Daphnia magna APZ42_023902, Developmentally-regulated GTP-binding protein 2

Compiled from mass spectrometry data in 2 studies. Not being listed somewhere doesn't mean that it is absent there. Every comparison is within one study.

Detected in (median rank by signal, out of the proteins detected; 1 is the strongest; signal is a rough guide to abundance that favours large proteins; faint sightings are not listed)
  gut; rank 1500 of 5000 (1 study)
  whole organism; rank 1100 of 2300 (1 study)
  whole body; rank 2000 of 4400 (1 study)